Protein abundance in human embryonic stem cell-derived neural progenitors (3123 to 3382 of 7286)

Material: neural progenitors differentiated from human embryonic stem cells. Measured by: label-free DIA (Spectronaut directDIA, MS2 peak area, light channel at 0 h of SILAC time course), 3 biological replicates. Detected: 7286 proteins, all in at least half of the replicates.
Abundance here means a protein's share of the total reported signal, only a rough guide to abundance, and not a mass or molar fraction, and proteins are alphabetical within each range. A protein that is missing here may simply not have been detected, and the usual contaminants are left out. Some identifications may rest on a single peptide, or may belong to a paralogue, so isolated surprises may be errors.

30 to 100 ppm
{"Gene": "ACTA2", "Description": "Actin, aortic smooth muscle"}
{"Gene": "ADA", "Description": "Adenosine deaminase"}
{"Gene": "ADCY6", "Description": "Adenylate cyclase type 6"}
{"Gene": "ADI1", "Description": "Acireductone dioxygenase"}
{"Gene": "ALKBH5", "Description": "RNA demethylase ALKBH5"}
{"Gene": "ANKMY2", "Description": "Ankyrin repeat and MYND domain-containing protein 2"}
{"Gene": "ANKRD17", "Description": "Ankyrin repeat domain-containing protein 17"}
{"Gene": "ANLN", "Description": "Anillin"}
{"Gene": "ANXA11", "Description": "Annexin A11"}
{"Gene": "ARHGEF7", "Description": "Rho guanine nucleotide exchange factor 7"}
{"Gene": "ARID3B", "Description": "AT-rich interactive domain-containing protein 3B"}
{"Gene": "ARMC9", "Description": "LisH domain-containing protein ARMC9"}
{"Gene": "ARPIN", "Description": "Arpin"}
{"Gene": "ASCC1", "Description": "Activating signal cointegrator 1 complex subunit 1"}
{"Gene": "ASL", "Description": "Argininosuccinate lyase"}
{"Gene": "ATP6AP1", "Description": "V-type proton ATPase subunit S1"}
{"Gene": "B3GLCT", "Description": "Beta-1,3-glucosyltransferase"}
{"Gene": "BAG3", "Description": "BAG family molecular chaperone regulator 3"}
{"Gene": "BAG5", "Description": "BAG family molecular chaperone regulator 5"}
{"Gene": "BPHL", "Description": "Serine hydrolase BPHL"}
{"Gene": "BPNT1", "Description": "3'(2'),5'-bisphosphate nucleotidase 1"}
{"Gene": "BPTF", "Description": "Nucleosome-remodeling factor subunit BPTF"}
{"Gene": "C1orf198", "Description": "Uncharacterized protein C1orf198"}
{"Gene": "C2CD5", "Description": "C2 domain-containing protein 5"}
{"Gene": "CAMKV", "Description": "CaM kinase-like vesicle-associated protein"}
{"Gene": "CASP6", "Description": "Caspase-6"}
{"Gene": "CCDC117", "Description": "Coiled-coil domain-containing protein 117"}
{"Gene": "CCDC134", "Description": "Coiled-coil domain-containing protein 134"}
{"Gene": "CCDC25", "Description": "Coiled-coil domain-containing protein 25"}
{"Gene": "CD99", "Description": "CD99 antigen"}
{"Gene": "CDC40", "Description": "Pre-mRNA-processing factor 17"}
{"Gene": "CDK2AP1", "Description": "Cyclin-dependent kinase 2-associated protein 1"}
{"Gene": "CDKN2AIPNL", "Description": "CDKN2AIP N-terminal-like protein"}
{"Gene": "CEMIP2", "Description": "Cell surface hyaluronidase CEMIP2"}
{"Gene": "CHD8", "Description": "Chromodomain-helicase-DNA-binding protein 8"}
{"Gene": "CHMP2B", "Description": "Charged multivesicular body protein 2b"}
{"Gene": "CHP1", "Description": "Calcineurin B homologous protein 1"}
{"Gene": "CIAO2B", "Description": "Cytosolic iron-sulfur assembly component 2B"}
{"Gene": "CKS1B", "Description": "Cyclin-dependent kinases regulatory subunit 1"}
{"Gene": "CLN6", "Description": "Ceroid-lipofuscinosis neuronal protein 6"}
{"Gene": "CLPB", "Description": "Mitochondrial disaggregase"}
{"Gene": "CNTFR", "Description": "Ciliary neurotrophic factor receptor subunit alpha"}
{"Gene": "CNTNAP1", "Description": "Contactin-associated protein 1"}
{"Gene": "COG2", "Description": "Conserved oligomeric Golgi complex subunit 2"}
{"Gene": "CORO7", "Description": "Coronin-7"}
{"Gene": "COX17", "Description": "Cytochrome c oxidase copper chaperone"}
{"Gene": "CPT2", "Description": "Carnitine O-palmitoyltransferase 2, mitochondrial"}
{"Gene": "CRYZL1", "Description": "Quinone oxidoreductase-like protein 1"}
{"Gene": "CTTNBP2NL", "Description": "CTTNBP2 N-terminal-like protein"}
{"Gene": "CYB5A", "Description": "Cytochrome b5"}
{"Gene": "DCAF16", "Description": "DDB1- and CUL4-associated factor 16"}
{"Gene": "DCP1A", "Description": "mRNA-decapping enzyme 1A"}
{"Gene": "DCTN5", "Description": "Dynactin subunit 5"}
{"Gene": "DCUN1D5", "Description": "DCN1-like protein 5"}
{"Gene": "DECR1", "Description": "2,4-dienoyl-CoA reductase [(3E)-enoyl-CoA-producing], mitochondrial"}
{"Gene": "DESI1", "Description": "Desumoylating isopeptidase 1"}
{"Gene": "DHX16", "Description": "Pre-mRNA-splicing factor ATP-dependent RNA helicase DHX16"}
{"Gene": "DHX37", "Description": "Probable ATP-dependent RNA helicase DHX37"}
{"Gene": "DIP2B", "Description": "Disco-interacting protein 2 homolog B"}
{"Gene": "DNPEP", "Description": "Aspartyl aminopeptidase"}
{"Gene": "DUS3L", "Description": "tRNA-dihydrouridine(47) synthase [NAD(P)(+)]-like"}
{"Gene": "EIF1AD", "Description": "Probable RNA-binding protein EIF1AD"}
{"Gene": "EIF4EBP1", "Description": "Eukaryotic translation initiation factor 4E-binding protein 1"}
{"Gene": "EIF4ENIF1", "Description": "Eukaryotic translation initiation factor 4E transporter"}
{"Gene": "EXOC2", "Description": "Exocyst complex component 2"}
{"Gene": "EXOSC7", "Description": "Exosome complex component RRP42"}
{"Gene": "FABP3", "Description": "Fatty acid-binding protein, heart"}
{"Gene": "FAHD1", "Description": "Oxaloacetate tautomerase FAHD1, mitochondrial"}
{"Gene": "FAM162A", "Description": "Protein FAM162A"}
{"Gene": "FANCD2", "Description": "Fanconi anemia group D2 protein"}
{"Gene": "FGD4", "Description": "FYVE, RhoGEF and PH domain-containing protein 4"}
{"Gene": "FIBP", "Description": "Acidic fibroblast growth factor intracellular-binding protein"}
{"Gene": "FOCAD", "Description": "Focadhesin"}
{"Gene": "FOXK2", "Description": "Forkhead box protein K2"}
{"Gene": "GALNT1", "Description": "Polypeptide N-acetylgalactosaminyltransferase 1"}
{"Gene": "GBF1", "Description": "Golgi-specific brefeldin A-resistance guanine nucleotide exchange factor 1"}
{"Gene": "GEMIN2", "Description": "Gem-associated protein 2"}
{"Gene": "GEMIN4", "Description": "Gem-associated protein 4"}
{"Gene": "GID8", "Description": "Glucose-induced degradation protein 8 homolog"}
{"Gene": "GIT1", "Description": "ARF GTPase-activating protein GIT1"}
{"Gene": "GOLGA2", "Description": "Golgin subfamily A member 2"}
{"Gene": "GSK3A", "Description": "Glycogen synthase kinase-3 alpha"}
{"Gene": "GSTM3", "Description": "Glutathione S-transferase Mu 3"}
{"Gene": "GSTZ1", "Description": "Maleylacetoacetate isomerase"}
{"Gene": "HABP4", "Description": "Intracellular hyaluronan-binding protein 4"}
{"Gene": "HGH1", "Description": "Protein HGH1 homolog"}
{"Gene": "HIF1AN", "Description": "Hypoxia-inducible factor 1-alpha inhibitor"}
{"Gene": "HK2", "Description": "Hexokinase-2"}
{"Gene": "HSDL2", "Description": "Hydroxysteroid dehydrogenase-like protein 2"}
{"Gene": "IFT81", "Description": "Intraflagellar transport protein 81 homolog"}
{"Gene": "IQGAP3", "Description": "Ras GTPase-activating-like protein IQGAP3"}
{"Gene": "JAM2", "Description": "Junctional adhesion molecule B"}
{"Gene": "KAT6B", "Description": "Histone acetyltransferase KAT6B"}
{"Gene": "KAT8", "Description": "Histone acetyltransferase KAT8"}
{"Gene": "KBTBD11", "Description": "Kelch repeat and BTB domain-containing protein 11"}
{"Gene": "KEAP1", "Description": "Kelch-like ECH-associated protein 1"}
{"Gene": "KIDINS220", "Description": "Kinase D-interacting substrate of 220 kDa"}
{"Gene": "KIF15", "Description": "Kinesin-like protein KIF15"}
{"Gene": "KIN", "Description": "DNA/RNA-binding protein KIN17"}
{"Gene": "LANCL2", "Description": "LanC-like protein 2"}
{"Gene": "LARP4B", "Description": "La-related protein 4B"}
{"Gene": "LEO1", "Description": "RNA polymerase-associated protein LEO1"}
{"Gene": "LNPEP", "Description": "Leucyl-cystinyl aminopeptidase"}
{"Gene": "LRIG1", "Description": "Leucine-rich repeats and immunoglobulin-like domains protein 1"}
{"Gene": "LRP2", "Description": "Low-density lipoprotein receptor-related protein 2"}
{"Gene": "LRRFIP2", "Description": "Leucine-rich repeat flightless-interacting protein 2"}
{"Gene": "MAP3K4", "Description": "Mitogen-activated protein kinase kinase kinase 4"}
{"Gene": "MAPK12", "Description": "Mitogen-activated protein kinase 12"}
{"Gene": "MAZ", "Description": "Myc-associated zinc finger protein"}
{"Gene": "MEST", "Description": "Mesoderm-specific transcript homolog protein"}
{"Gene": "MFF", "Description": "Mitochondrial fission factor"}
{"Gene": "MFSD10", "Description": "Major facilitator superfamily domain-containing protein 10"}
{"Gene": "MON2", "Description": "Protein MON2 homolog"}
{"Gene": "MPG", "Description": "DNA-3-methyladenine glycosylase"}
{"Gene": "MRPL16", "Description": "Large ribosomal subunit protein uL16m"}
{"Gene": "MRPL18", "Description": "Large ribosomal subunit protein uL18m"}
{"Gene": "MRPL28", "Description": "Large ribosomal subunit protein bL28m"}
{"Gene": "MRPL55", "Description": "Large ribosomal subunit protein mL55"}
{"Gene": "MRPS24", "Description": "Small ribosomal subunit protein uS3m"}
{"Gene": "MTX2", "Description": "Metaxin-2"}
{"Gene": "MYO9A", "Description": "Unconventional myosin-IXa"}
{"Gene": "NAA38", "Description": "N-alpha-acetyltransferase 38, NatC auxiliary subunit"}
{"Gene": "NAPG", "Description": "Gamma-soluble NSF attachment protein"}
{"Gene": "NCAPG2", "Description": "Condensin-2 complex subunit G2"}
{"Gene": "NDUFAB1", "Description": "Acyl carrier protein, mitochondrial"}
{"Gene": "NDUFB2", "Description": "NADH dehydrogenase [ubiquinone] 1 beta subcomplex subunit 2, mitochondrial"}
{"Gene": "NEMF", "Description": "Ribosome quality control complex subunit NEMF"}
{"Gene": "NEMP1", "Description": "Nuclear envelope integral membrane protein 1"}
{"Gene": "NFU1", "Description": "NFU1 iron-sulfur cluster scaffold homolog, mitochondrial"}
{"Gene": "NGDN", "Description": "Neuroguidin"}
{"Gene": "NLE1", "Description": "Notchless protein homolog 1"}
{"Gene": "NOP9", "Description": "Nucleolar protein 9"}
{"Gene": "NT5C", "Description": "5'(3')-deoxyribonucleotidase, cytosolic type"}
{"Gene": "NUDT2", "Description": "Bis(5'-nucleosyl)-tetraphosphatase [asymmetrical]"}
{"Gene": "NUDT3", "Description": "Diphosphoinositol polyphosphate phosphohydrolase 1"}
{"Gene": "NUDT4", "Description": "Diphosphoinositol polyphosphate phosphohydrolase 2"}
{"Gene": "NUSAP1", "Description": "Nucleolar and spindle-associated protein 1"}
{"Gene": "NVL", "Description": "Nuclear valosin-containing protein-like"}
{"Gene": "OSGEP", "Description": "tRNA N6-adenosine threonylcarbamoyltransferase"}
{"Gene": "PACS1", "Description": "Phosphofurin acidic cluster sorting protein 1"}
{"Gene": "PAIP2", "Description": "Polyadenylate-binding protein-interacting protein 2"}
{"Gene": "PAXBP1", "Description": "PAX3- and PAX7-binding protein 1"}
{"Gene": "PBX2", "Description": "Pre-B-cell leukemia transcription factor 2"}
{"Gene": "PC", "Description": "Pyruvate carboxylase, mitochondrial"}
{"Gene": "PCYOX1L", "Description": "Prenylcysteine oxidase 1-like"}
{"Gene": "PHF14", "Description": "PHD finger protein 14"}
{"Gene": "PHF23", "Description": "PHD finger protein 23"}
{"Gene": "PIH1D1", "Description": "PIH1 domain-containing protein 1"}
{"Gene": "PIK3C2B", "Description": "Phosphatidylinositol 4-phosphate 3-kinase C2 domain-containing subunit beta"}
{"Gene": "PINX1", "Description": "PIN2/TERF1-interacting telomerase inhibitor 1"}
{"Gene": "PKN1", "Description": "Serine/threonine-protein kinase N1"}
{"Gene": "PNISR", "Description": "Arginine/serine-rich protein PNISR"}
{"Gene": "PNKP", "Description": "Bifunctional polynucleotide phosphatase/kinase"}
{"Gene": "POLR1E", "Description": "DNA-directed RNA polymerase I subunit RPA49"}
{"Gene": "POLR1G", "Description": "DNA-directed RNA polymerase I subunit RPA34"}
{"Gene": "PPCS", "Description": "Phosphopantothenate--cysteine ligase"}
{"Gene": "PPP4R2", "Description": "Serine/threonine-protein phosphatase 4 regulatory subunit 2"}
{"Gene": "PREX1", "Description": "Phosphatidylinositol 3,4,5-trisphosphate-dependent Rac exchanger 1 protein"}
{"Gene": "PRKAA1", "Description": "5'-AMP-activated protein kinase catalytic subunit alpha-1"}
{"Gene": "PRKCI", "Description": "Protein kinase C iota type"}
{"Gene": "PRMT3", "Description": "Protein arginine N-methyltransferase 3"}
{"Gene": "PSEN1", "Description": "Presenilin-1"}
{"Gene": "PTPRZ1", "Description": "Receptor-type tyrosine-protein phosphatase zeta"}
{"Gene": "QRSL1", "Description": "Glutamyl-tRNA(Gln) amidotransferase subunit A, mitochondrial"}
{"Gene": "RAB3GAP1", "Description": "Rab3 GTPase-activating protein catalytic subunit"}
{"Gene": "RAB3IP", "Description": "Rab-3A-interacting protein"}
{"Gene": "RAB9A", "Description": "Ras-related protein Rab-9A"}
{"Gene": "RAF1", "Description": "RAF proto-oncogene serine/threonine-protein kinase"}
{"Gene": "RALGPS2", "Description": "Ras-specific guanine nucleotide-releasing factor RalGPS2"}
{"Gene": "RAMAC", "Description": "RNA guanine-N7 methyltransferase activating subunit"}
{"Gene": "RBM7", "Description": "RNA-binding protein 7"}
{"Gene": "RBMXL1", "Description": "RNA binding motif protein, X-linked-like-1"}
{"Gene": "RBPJ", "Description": "Recombining binding protein suppressor of hairless"}
{"Gene": "RDH13", "Description": "Retinol dehydrogenase 13"}
{"Gene": "RFX2", "Description": "DNA-binding protein RFX2"}
{"Gene": "RMDN1", "Description": "Regulator of microtubule dynamics protein 1"}
{"Gene": "RMI2", "Description": "RecQ-mediated genome instability protein 2"}
{"Gene": "RNF114", "Description": "E3 ubiquitin-protein ligase RNF114"}
{"Gene": "RNF126", "Description": "E3 ubiquitin-protein ligase RNF126"}
{"Gene": "RPAIN", "Description": "RPA-interacting protein"}
{"Gene": "RPL37", "Description": "Large ribosomal subunit protein eL37"}
{"Gene": "RPP14", "Description": "Ribonuclease P protein subunit p14"}
{"Gene": "RRAGC", "Description": "Ras-related GTP-binding protein C"}
{"Gene": "SALL1", "Description": "Sal-like protein 1"}
{"Gene": "SARS2", "Description": "Serine--tRNA ligase, mitochondrial"}
{"Gene": "SCAF1", "Description": "Splicing factor, arginine/serine-rich 19"}
{"Gene": "SCAF11", "Description": "Protein SCAF11"}
{"Gene": "SCAMP4", "Description": "Secretory carrier-associated membrane protein 4"}
{"Gene": "SCARB2", "Description": "Lysosome membrane protein 2"}
{"Gene": "SCOC", "Description": "Short coiled-coil protein"}
{"Gene": "SEC23B", "Description": "Protein transport protein Sec23B"}
{"Gene": "SESN2", "Description": "Sestrin-2"}
{"Gene": "SETMAR", "Description": "Histone-lysine N-methyltransferase SETMAR"}
{"Gene": "SKP2", "Description": "S-phase kinase-associated protein 2"}
{"Gene": "SLC11A2", "Description": "Natural resistance-associated macrophage protein 2"}
{"Gene": "SMAD1", "Description": "Mothers against decapentaplegic homolog 1"}
{"Gene": "SMARCD2", "Description": "SWI/SNF-related matrix-associated actin-dependent regulator of chromatin subfamily D member 2"}
{"Gene": "SMC6", "Description": "Structural maintenance of chromosomes protein 6"}
{"Gene": "SMG6", "Description": "Telomerase-binding protein EST1A"}
{"Gene": "SMYD3", "Description": "Histone-lysine N-methyltransferase SMYD3"}
{"Gene": "SNAP29", "Description": "Synaptosomal-associated protein 29"}
{"Gene": "SNAPIN", "Description": "SNARE-associated protein Snapin"}
{"Gene": "SNRNP27", "Description": "U4/U6.U5 small nuclear ribonucleoprotein 27 kDa protein"}
{"Gene": "SNX9", "Description": "Sorting nexin-9"}
{"Gene": "SPAST", "Description": "Spastin"}
{"Gene": "SRA1", "Description": "Steroid receptor RNA activator 1"}
{"Gene": "SREK1", "Description": "Splicing regulatory glutamine/lysine-rich protein 1"}
{"Gene": "SRP19", "Description": "Signal recognition particle 19 kDa protein"}
{"Gene": "STRIP1", "Description": "Striatin-interacting protein 1"}
{"Gene": "STRN3", "Description": "Striatin-3"}
{"Gene": "STX18", "Description": "Syntaxin-18"}
{"Gene": "STX8", "Description": "Syntaxin-8"}
{"Gene": "SUN2", "Description": "SUN domain-containing protein 2"}
{"Gene": "SURF4", "Description": "Surfeit locus protein 4"}
{"Gene": "SYVN1", "Description": "E3 ubiquitin-protein ligase synoviolin"}
{"Gene": "TAF7", "Description": "Transcription initiation factor TFIID subunit 7"}
{"Gene": "TBL1XR1", "Description": "F-box-like/WD repeat-containing protein TBL1XR1"}
{"Gene": "TBL2", "Description": "Transducin beta-like protein 2"}
{"Gene": "TBP", "Description": "TATA-box-binding protein"}
{"Gene": "TBRG4", "Description": "FAST kinase domain-containing protein 4"}
{"Gene": "TCF12", "Description": "Transcription factor 12"}
{"Gene": "TDP2", "Description": "Tyrosyl-DNA phosphodiesterase 2"}
{"Gene": "TFB1M", "Description": "Dimethyladenosine transferase 1, mitochondrial"}
{"Gene": "TFCP2", "Description": "Alpha-globin transcription factor CP2"}
{"Gene": "THOC5", "Description": "THO complex subunit 5"}
{"Gene": "THOC7", "Description": "THO complex subunit 7"}
{"Gene": "TLE1", "Description": "Transducin-like enhancer protein 1"}
{"Gene": "TMEM131L", "Description": "Transmembrane protein 131-like"}
{"Gene": "TMEM209", "Description": "Transmembrane protein 209"}
{"Gene": "TOE1", "Description": "Target of EGR1 protein 1"}
{"Gene": "TPRKB", "Description": "EKC/KEOPS complex subunit TPRKB"}
{"Gene": "TRAFD1", "Description": "TRAF-type zinc finger domain-containing protein 1"}
{"Gene": "TRIP12", "Description": "E3 ubiquitin-protein ligase TRIP12"}
{"Gene": "TSC22D3", "Description": "TSC22 domain family protein 3"}
{"Gene": "TSSC4", "Description": "U5 small nuclear ribonucleoprotein TSSC4"}
{"Gene": "TTC38", "Description": "Tetratricopeptide repeat protein 38"}
{"Gene": "TUBGCP2", "Description": "Gamma-tubulin complex component 2"}
{"Gene": "TXN2", "Description": "Thioredoxin, mitochondrial"}
{"Gene": "UBQLN2", "Description": "Ubiquilin-2"}
{"Gene": "UCK2", "Description": "Uridine-cytidine kinase 2"}
{"Gene": "UFSP2", "Description": "Ufm1-specific protease 2"}
{"Gene": "UQCC1", "Description": "Ubiquinol-cytochrome c reductase complex assembly factor 1"}
{"Gene": "URI1", "Description": "Unconventional prefoldin RPB5 interactor 1"}
{"Gene": "URM1", "Description": "Ubiquitin-related modifier 1"}
{"Gene": "USP3", "Description": "Ubiquitin carboxyl-terminal hydrolase 3"}
{"Gene": "UTP25", "Description": "U3 small nucleolar RNA-associated protein 25 homolog"}
{"Gene": "UTRN", "Description": "Utrophin"}
{"Gene": "VPS18", "Description": "Vacuolar protein sorting-associated protein 18 homolog"}
{"Gene": "VPS36", "Description": "Vacuolar protein-sorting-associated protein 36"}
{"Gene": "VPS45", "Description": "Vacuolar protein sorting-associated protein 45"}
{"Gene": "VPS53", "Description": "Vacuolar protein sorting-associated protein 53 homolog"}
{"Gene": "WASH3P/WASH2P", "Description": "Putative WAS protein family homolog 3"}
{"Gene": "WDR73", "Description": "Integrator complex assembly factor WDR73"}
{"Gene": "WFS1", "Description": "Wolframin"}
{"Gene": "WNK2", "Description": "Serine/threonine-protein kinase WNK2"}
{"Gene": "YJU2", "Description": "Splicing factor YJU2"}
{"Gene": "ZBTB16", "Description": "Zinc finger and BTB domain-containing protein 16"}
{"Gene": "ZC4H2", "Description": "Zinc finger C4H2 domain-containing protein"}
{"Gene": "ZNF738", "Description": "Zinc finger protein 738"}
{"Gene": "ZNF740", "Description": "Zinc finger protein 740"}